# Homo sapiens NARS2 (Asparaginyl-tRNA synthetase) (entries 1 to 288 of 577)

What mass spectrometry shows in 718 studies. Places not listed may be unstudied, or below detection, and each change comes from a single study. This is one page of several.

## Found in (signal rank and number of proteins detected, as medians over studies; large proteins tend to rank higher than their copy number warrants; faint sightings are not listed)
- ReN-derived astrocytes | #280 of 2300 (1 study)
- SEM cells | #540 of 8100 (1 study)
- PEO1 cells | #540 of 6300 (1 study)
- MNT-1 cells | #620 of 5800 (2 studies, 420 to 820)
- gastric tumor tissue | #390 of 1500 (1 study)
- TT cells | #920 of 8100 (1 study)
- UPMD2 cells | #610 of 3200 (1 study)
- SW1463 cells | #1000 of 8600 (1 study)
- H441 cells | #990 of 7600 (3 studies, 980 to 1500)
- BE(2)-C cells | #980 of 7400 (1 study)
- HEK293 Flp-In cells | #1100 of 8400 (1 study)
- 92-1 cells | #640 of 2900 (1 study)
- UPMM3 cells | #720 of 3200 (1 study)
- UPMM2 cells | #700 of 3000 (1 study)
- NCI-H660 cells | #1300 of 9500 (1 study)
- AML blasts | #1100 of 5800 (2 studies, 130 to 2000)
- trophectoderm-like cells | #1300 of 8600 (1 study)
- brain organoids (Homo sapiens with Oropouche virus) | #1100 of 5200 (1 study)
- choroid plexus organoids | #1200 of 6300 (1 study)
- MEG-01 cells | #1300 of 7300 (2 studies, 1200 to 1400)
- D283 Med cells | #1500 of 9600 (1 study)
- SK-N-BE(2) cells (Homo sapiens with Human alphaherpesvirus 3) | #1200 of 5600 (1 study)
- ME-1 cells | #1200 of 5800 (1 study)
- PSN1 cells | #1600 of 8900 (1 study)
- Merkel cell carcinoma xenograft tumor (Homo sapiens with Mus musculus) | #1800 of 11000 (1 study)
- MEL202 R625G-DEG cells | #1600 of 7900 (1 study)
- SK-N-BE(2) cells | #1500 of 6600 (2 studies, 940 to 2100)
- JJN-3 cells | #1700 of 8400 (1 study)
- skin tumor | #1500 of 6500 (1 study)
- lymphoma cell lines | #1900 of 9100 (1 study)
- proximal tubular epithelial cells | #1600 of 6400 (1 study)
- 451Lu cells | #1200 of 4000 (1 study)
- LNCaP cells | #1600 of 6000 (7 studies, 1200 to 2100)
- induced hepatocytes | #1600 of 5900 (1 study)
- LS174T cells | #1600 of 6000 (1 study)
- OV231 cells | #1800 of 7200 (1 study)
- RS4;11 cells | #1600 of 5800 (1 study)
- limbal epithelial stem cells | #1400 of 4100 (1 study)
- fibroblasts (Homo sapiens with Human betaherpesvirus 5) | #1900 of 6900 (1 study)
- pancreatic islets | #1700 of 5800 (2 studies, 1600 to 1800)
- OE33 cells | #1700 of 5500 (1 study)
- soleus muscle | #1600 of 4700 (2 studies, 1400 to 1800)
- B cells | #1600 of 4900 (2 studies, 1600 to 1700)
- retinal pigment epithelium | #2000 of 7100 (1 study)
- iPSC-derived cardiac cells | #1900 of 6800 (1 study)
- Huh7 cells (Homo sapiens with Severe acute respiratory syndrome coronavirus 2) | #2000 of 7600 (1 study)
- iPSC-derived neuronal cells | #2100 of 7600 (1 study)
- interventricular septum | #1800 of 5400 (1 study)
- mobilized peripheral blood CD34+ cells | #2200 of 8300 (1 study)
- myocardium | #1800 of 6000 (1 study)
- H460 cells | #1900 of 6500 (1 study)
- esophagus | #1500 of 3800 (2 studies, 990 to 2000)
- OMM2.3 cells | #1400 of 3300 (1 study)
- neural stem cells | #2200 of 8400 (2 studies, 1700 to 2800)
- prostate tumor orthograft (Homo sapiens with Mus musculus) | #1300 of 3000 (1 study)
- prostate cancer cells | #2300 of 8400 (2 studies, 2200 to 2300)
- Huh7 cells (Homo sapiens with MERS coronavirus) | #2000 of 6900 (1 study)
- head and neck squamous cell carcinoma tumor | #2400 of 9200 (1 study)
- patient-derived tumoroids | #2000 of 6600 (1 study)
- SCaBER cells | #1800 of 5400 (1 study)
- HepG2 cells | #2000 of 6400 (16 studies, middle half 1700 to 2900)
- left ventricle myocardium | #1300 of 2700 (2 studies, 1100 to 1500)
- Panc-1 cells | #2000 of 6600 (5 studies, 1900 to 4400)
- occipital artery | #1600 of 4200 (1 study)
- iPSC-derived neurons | #2100 of 6900 (5 studies, 1300 to 3500)
- SW620 cells | #2100 of 6800 (3 studies, 2100 to 2500)
- temporal artery | #1700 of 4200 (1 study)
- heart left ventricle | #2100 of 6800 (2 studies, 1400 to 2800)
- embryoid bodies | #2200 of 7200 (1 study)
- WaGa cells (Homo sapiens with Merkel cell polyomavirus) | #1700 of 4200 (1 study)
- OVSAHO cells | #1800 of 5000 (1 study)
- intestine | #1300 of 2600 (1 study)
- KM12C cells | #2200 of 6800 (1 study)
- vertebra bone marrow | #1900 of 5400 (1 study)
- medulloblastoma tumor | #2400 of 8300 (1 study)
- Huh7 cells (Homo sapiens with SARS coronavirus) | #2100 of 6500 (1 study)
- induced pluripotent stem cells | #2300 of 7800 (13 studies, middle half 2100 to 3100)
- LGG275 astrocytoma cells | #1900 of 5300 (1 study)
- cultured cancer cells | #2400 of 8300 (1 study)
- hepatocytes | #1800 of 4500 (5 studies, 1600 to 1900)
- KYSE-270 cells | #2400 of 8300 (1 study)
- neurons | #2000 of 5800 (1 study)
- SK-MEL-2 cells | #2200 of 6600 (1 study)
- exocrine pancreas | #2100 of 5800 (2 studies, 2000 to 2200)
- peripheral blood AML blasts | #2000 of 5500 (1 study)
- VCaP cells | #2200 of 6300 (2 studies, 1700 to 2600)
- A673 cells | #2100 of 5900 (2 studies, 1900 to 2300)
- medulloblastoma | #2400 of 7700 (2 studies, 2300 to 2400)
- MCF7-TR cells | #1500 of 3100 (1 study)
- enteroids | #2200 of 6300 (1 study)
- OVCAR-3 cells | #2600 of 8700 (2 studies, 1800 to 3400)
- Ramos cells | #2100 of 5500 (4 studies, 1400 to 2800)
- CD4+ CAR-T cells | #2000 of 5100 (1 study)
- chronic lymphocytic leukemia cells | #1600 of 3400 (2 studies, 1500 to 1700)
- HEK293A cells | #1800 of 4400 (1 study)
- 293T cells (Homo sapiens with Severe acute respiratory syndrome coronavirus 2) | #2400 of 7600 (1 study)
- cervical squamous cell carcinoma cells | #2200 of 6300 (1 study)
- 293T cells | #2400 of 7600 (1 study)
- SH-SY5Y cells | #2400 of 7500 (11 studies, middle half 2200 to 3000)
- PC-3 cells | #2200 of 6400 (7 studies, 1600 to 3500)
- neural progenitor cells | #2400 of 7300 (3 studies, 240 to 2800)
- double-positive cells | #2100 of 5800 (1 study)
- mammary epithelial and breast cancer cell lines | #1800 of 4300 (1 study)
- MCF10A cells | #2400 of 7200 (5 studies, 2100 to 3400)
- breast tumor | #1900 of 4400 (4 studies, 360 to 3700)
- peripheral blood leukocytes | #1800 of 4100 (1 study)
- intestinal epithelial cell monolayers | #2100 of 5500 (1 study)
- SET-2 cells | #2200 of 5900 (1 study)
- iPSC-derived cardiomyocytes | #2200 of 6200 (5 studies, 1800 to 3200)
- NB4 cells | #2200 of 6000 (1 study)
- CD34+ bone marrow cells | #1800 of 4100 (1 study)
- OMM2.5 cells | #1600 of 3400 (1 study)
- SU.86.86 cells | #2500 of 7900 (1 study)
- liver spheroids | #2200 of 5900 (1 study)
- HT-29 cells | #2500 of 7500 (5 studies, 1500 to 3600)
- ARPE-19 cells | #2300 of 6600 (2 studies, 1400 to 3300)
- astrocytes (Homo sapiens with Human immunodeficiency virus 1 with Severe acute respiratory syndrome coronavirus 2) | #2200 of 5600 (1 study)
- HepAD38 cells | #1900 of 4400 (1 study)
- SK-MEL-28 cells | #2400 of 7000 (2 studies, 1700 to 3200)
- SNU-C5 cells (Homo sapiens with Escherichia coli) | #2800 of 9100 (1 study)
- KM12SM cells | #2400 of 6700 (1 study)
- K562 cells | #2300 of 6200 (20 studies, middle half 1800 to 2600)
- colorectal tumor | #2500 of 7000 (2 studies, 2200 to 2700)
- kidney | #1800 of 3800 (4 studies, 1600 to 3700)
- leukemic stem/progenitor cells | #2600 of 7800 (1 study)
- peripheral blood leukemia cells | #2200 of 5600 (3 studies, 1900 to 2500)
- AML cells | #2300 of 5800 (4 studies, 1400 to 3500)
- N/TERT-1 keratinocytes | #2400 of 6900 (1 study)
- iPSC-derived neural cells | #2700 of 8300 (1 study)
- KM12 cells | #2400 of 6700 (1 study)
- bladder cancer cell lines | #2100 of 4900 (1 study)
- differentiated neural progenitor cells | #2300 of 5900 (1 study)
- endometrium | #1900 of 4000 (1 study)
- cerebral organoids | #2300 of 6100 (7 studies, 100 to 3600)
- kidney cortex | #2300 of 6200 (1 study)
- telencephalic organoids | #2300 of 5900 (1 study)
- diffuse intrinsic pontine glioma cells | #1800 of 3800 (1 study)
- HEL92.1.7 cells | #2300 of 5800 (1 study)
- HEL cells | #2200 of 5500 (1 study)
- Calu-3 cells | #2600 of 7400 (2 studies, 2500 to 2700)
- DLD-1 cells | #2500 of 6600 (5 studies, 1900 to 3400)
- induced neurons | #2600 of 7600 (3 studies, 1400 to 2900)
- right ventricle myocardium | #1600 of 2600 (1 study)
- cortical organoids | #2100 of 4900 (3 studies, 1600 to 2300)
- OVCAR-8 cells | #2400 of 6300 (2 studies, 2200 to 2700)
- oocytes | #1300 of 1900 (1 study)
- JeKo-1 cells | #2300 of 5500 (1 study)
- cultured adipocytes | #2400 of 6000 (1 study)
- MKN cells | #1400 of 2200 (1 study)
- Calu-3 cells (Homo sapiens with Severe acute respiratory syndrome coronavirus 2) | #2600 of 7400 (4 studies, 2300 to 3900)
- NCI-H929 cells | #2800 of 8500 (1 study)
- SNU-C5 cells | #2800 of 8000 (1 study)
- gastric cancer cell lines | #2700 of 7500 (1 study)
- lung adenocarcinoma cells | #2600 of 7100 (2 studies, 2300 to 2900)
- embryonic stem cells | #2600 of 7200 (5 studies, 2000 to 3500)
- pancreas | #2500 of 6200 (3 studies, 2400 to 2900)
- 2-cell embryo | #2400 of 6100 (1 study)
- paraganglioma | #1800 of 3500 (1 study)
- transplanted colon organoids | #2100 of 4700 (1 study)
- midbrain organoids | #2500 of 6300 (1 study)
- kidney tubulointerstitium | #2600 of 6800 (1 study)
- NUGC-4 cells | #1500 of 2300 (1 study)
- A549 cells (Homo sapiens with Simian adenovirus Y25 with Severe acute respiratory syndrome coronavirus 2) | #2500 of 6400 (1 study)
- germinal vesicle oocytes | #2400 of 6000 (1 study)
- lung | #2900 of 8800 (3 studies, 2200 to 5200)
- astrocytes (Homo sapiens with Severe acute respiratory syndrome coronavirus 2) | #2400 of 5600 (1 study)
- U1 cells (Homo sapiens with Human immunodeficiency virus 1) | #2500 of 6400 (1 study)
- IMR-32 cells | #1800 of 3200 (1 study)
- GP2d cells | #2500 of 6200 (1 study)
- OV81.2 cells | #2700 of 7200 (1 study)
- white matter | #2600 of 6900 (1 study)
- intestinal organoid monolayers (Homo sapiens with microbial community) | #2500 of 6300 (1 study)
- PLB-985 cells | #2400 of 5900 (1 study)
- MV4-11 cells | #2700 of 7000 (4 studies, 2200 to 3600)
- Huh7 cells | #2700 of 7400 (9 studies, middle half 2300 to 3600)
- K029A cells | #2600 of 6600 (1 study)
- liver | #2200 of 4900 (14 studies, middle half 2000 to 2800)
- RH36 cells | #2100 of 4300 (1 study)
- hESC-derived organoids | #2700 of 7200 (1 study)
- PC-3 and PC-3M cells | #1600 of 2600 (1 study)
- MCF-7 cells | #2600 of 6700 (14 studies, middle half 2100 to 3100)
- NB1 cells | #2900 of 8300 (2 studies, 2900 to 3000)
- SW480 cells | #2700 of 6900 (7 studies, 1800 to 3400)
- iPS cells | #2700 of 7100 (2 studies, 2600 to 2800)
- adrenal medulla | #1600 of 2400 (1 study)
- colon goblet cells | #2700 of 6800 (1 study)
- iPSC-derived retinal pigment epithelium | #2800 of 7600 (1 study)
- 22Rv1 cells | #2500 of 6000 (5 studies, 2300 to 3300)
- HMC3 cells | #2900 of 8100 (2 studies, 2700 to 3100)
- KG-1a cells | #2500 of 6000 (1 study)
- UT-7 cells | #2500 of 5900 (1 study)
- HL-60 cells | #2400 of 5500 (4 studies, 1400 to 3000)
- U2OS cells | #2700 of 6700 (12 studies, middle half 2100 to 3200)
- OCI-Ly1 cells | #2900 of 7900 (1 study)
- HaCaT cells | #2500 of 5800 (3 studies, 1400 to 3400)
- HaCaT cells (Homo sapiens with Human alphaherpesvirus 1) | #2500 of 5800 (1 study)
- heart | #2200 of 4300 (2 studies, 1900 to 2400)
- KURAMOCHI cells | #2400 of 5100 (1 study)
- iPSC-derived cortical neurons | #2400 of 5500 (2 studies, 1800 to 3000)
- left ventricle | #2300 of 5000 (5 studies, 1800 to 2800)
- TEX cells | #2700 of 6800 (1 study)
- anterior lens capsule | #2500 of 5500 (1 study)
- SNU-423 cells | #2700 of 6600 (1 study)
- Kasumi-1 cells | #2400 of 5000 (2 studies, 2200 to 2600)
- IGROV1 cells | #2400 of 5200 (1 study)
- kidney tubular epithelial cells | #3200 of 9200 (1 study)
- A549 cells (Homo sapiens with Influenza A virus) | #3100 of 8600 (3 studies, 2900 to 3700)
- Hep3B2.1-7 cells | #2800 of 6600 (1 study)
- fibroblasts | #2900 of 7300 (3 studies, 2400 to 4100)
- frontal cortex | #2500 of 5500 (2 studies, 2400 to 2700)
- colon organoids | #3000 of 7500 (1 study)
- HEK293T cells | #2700 of 6300 (25 studies, middle half 2400 to 3300)
- granulosa cells | #2500 of 5200 (2 studies, 1800 to 3100)
- pelvis bone marrow | #2600 of 5500 (1 study)
- cardiac microtissue | #2000 of 3300 (1 study)
- ovarian tumor | #3000 of 7300 (3 studies, 2100 to 3000)
- BT-20 cells | #3100 of 8100 (1 study)
- skeletal muscle fibers | #2000 of 3200 (1 study)
- jejunal enterocytes | #2700 of 6200 (1 study)
- liver metastasis | #2900 of 7000 (1 study)
- acute myeloid leukemia cells | #2300 of 4300 (1 study)
- brain | #2600 of 5700 (2 studies, 2100 to 3200)
- colorectal adenoma | #2500 of 5200 (2 studies, 2200 to 2800)
- KG-1 cells | #2700 of 6000 (1 study)
- AsPC-1 cells | #2600 of 5300 (2 studies, 2500 to 2600)
- HFFF2 cells | #2900 of 6700 (1 study)
- HAP1 cells | #3000 of 7100 (11 studies, middle half 2300 to 3200)
- A549 cells (Homo sapiens with Human adenovirus C serotype 5) | #2600 of 5600 (1 study)
- U-937 cells | #2800 of 6100 (4 studies, 2500 to 2900)
- LS1034 cells | #3200 of 7900 (1 study)
- SKM-1 cells | #2800 of 6000 (1 study)
- H4 neuroglioma cells | #2100 of 3500 (1 study)
- A549 cells | #3000 of 6900 (19 studies, middle half 2600 to 3400)
- MCF7 and T47D cells | #3100 of 7400 (1 study)
- ovarian clear cell carcinoma cells | #2800 of 6100 (1 study)
- H1299 cells | #3100 of 7500 (2 studies, 2900 to 3300)
- cardiac organoids | #2600 of 5200 (2 studies, 1900 to 3300)
- A-498 cells | #3100 of 7400 (1 study)
- Ewing sarcoma xenograft tumors (Homo sapiens with Mus musculus) | #2700 of 5600 (1 study)
- KM12L4a cells | #2700 of 5600 (1 study)
- CaOV3 cells | #2600 of 5000 (1 study)
- Purkinje cells | #2100 of 3400 (1 study)
- GAMG cells | #2900 of 6600 (1 study)
- Jurkat cells | #3100 of 7100 (10 studies, middle half 2500 to 3500)
- MOLM-13 cells | #2800 of 5800 (3 studies, 1900 to 3200)
- iPSC-derived astrocytes | #3000 of 6800 (4 studies, 390 to 4800)
- kidney tubules | #2600 of 5000 (1 study)
- Panc 10.05 cells | #2700 of 5500 (1 study)
- COR-L24 cells | #3400 of 8500 (1 study)
- T-REx-293 cells | #3500 of 8900 (1 study)
- meninges | #2100 of 3100 (1 study)
- EOL-1 cells | #2800 of 5900 (1 study)
- adrenal gland | #3100 of 6900 (2 studies, 2500 to 3600)
- mesangial cells | #3100 of 6800 (1 study)
- OCI-AML3 cells | #2700 of 5200 (2 studies, 2400 to 3000)
- astrocytes | #2600 of 4800 (2 studies, 2500 to 2600)
- SD-1 cells | #2800 of 5700 (1 study)
- valve interstitial cells | #3200 of 7600 (1 study)
- Caco-2 cells (Homo sapiens with Severe acute respiratory syndrome coronavirus 2) | #2700 of 5200 (3 studies, 2600 to 3200)
- adipocytes | #2100 of 3000 (1 study)
- Capan-2 cells | #2600 of 4900 (1 study)
- T-ALL cells | #2600 of 4800 (2 studies, 1300 to 3900)
- jejunal mucosa | #3000 of 6400 (1 study)
- cancer cell lines | #3000 of 6600 (1 study)
- MM6 cells | #2900 of 5900 (1 study)
- stem cell-derived islets | #2600 of 4700 (1 study)
- HCT116 cells | #3100 of 6700 (19 studies, middle half 2700 to 3300)
- Caco-2 cells | #2700 of 5200 (5 studies, 1800 to 3600)
- HT-1080 cells | #3500 of 8500 (2 studies, 3400 to 3600)
- nasal epithelium ALI culture | #2500 of 4300 (1 study)
- PeTa cells | #2300 of 3700 (1 study)
- imBMEP-A cells | #2300 of 3500 (1 study)
- pancreatic cancer cell lines | #2300 of 3500 (1 study)
- RKO cells | #3200 of 7000 (3 studies, 3000 to 3300)
- iPSC-derived microglia | #3100 of 6700 (2 studies, 2000 to 4200)
- KBM-7 cells | #3300 of 7500 (1 study)
- stem cell-derived cerebral organoids | #2900 of 5600 (1 study)
- subcutaneous adipose tissue | #2400 of 3900 (1 study)
- NALM-6 cells | #3500 of 8100 (1 study)
- LUHMES cells | #2700 of 4700 (2 studies, 2400 to 2900)
- keratinocytes | #2600 of 4400 (2 studies, 2400 to 2700)
- CD4+ T cells | #3400 of 7700 (2 studies, 2500 to 4300)
- iPSC-derived midbrain dopaminergic neurons | #3200 of 6800 (2 studies, 2700 to 3700)
- prostate cancer organoids | #3300 of 7100 (1 study)
- synovial membrane | #3300 of 7000 (1 study)
- HEK293 cells | #3300 of 7100 (26 studies, middle half 2700 to 3900)
- substantia nigra | #2800 of 5200 (1 study)
- SIG-M5 cells | #3000 of 5800 (1 study)